TM9SF1 – Transmembrane 9 superfamily member in Sus scrofa

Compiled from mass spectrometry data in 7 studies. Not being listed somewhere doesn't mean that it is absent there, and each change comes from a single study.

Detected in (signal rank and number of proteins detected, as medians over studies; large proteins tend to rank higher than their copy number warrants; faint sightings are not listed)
pituitary gland  rank 1700 of 6400 (1 study)
pancreas  rank 1800 of 6500 (2 studies, 1400 to 2100)
anterior pituitary cells  rank 2100 of 6400 (1 study)
pancreatic ductal organoids  rank 2400 of 8300 (1 study)
heart left ventricle  rank 2400 of 3500 (1 study)
lung  rank 3700 of 6100 (1 study)